# PRKDC (Protein kinase, DNA-activated, catalytic subunit) in Chlorocebus sabaeus

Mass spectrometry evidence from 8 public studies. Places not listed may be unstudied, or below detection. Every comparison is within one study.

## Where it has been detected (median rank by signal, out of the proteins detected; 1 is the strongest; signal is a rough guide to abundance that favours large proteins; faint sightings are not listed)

  Vero E6 cells [rank 15 of 5100 (2 studies, 4 to 26)]
  Vero E6 cells (Chlorocebus sabaeus with Severe acute respiratory syndrome coronavirus 2) [rank 86 of 2900 (6 studies, 7 to 140)]
  COS-7 cells [rank 300 of 7900 (1 study)]

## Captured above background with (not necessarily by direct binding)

  GFP-Rac1 Q61L pull-down vs GFP alone — anti-GFP pull-downs from transfected COS7 cells — 77× (n=3)
  GFP-Rac1 P29S/Q61L pull-down vs GFP alone — anti-GFP pull-downs from transfected COS7 cells — 99× (n=3)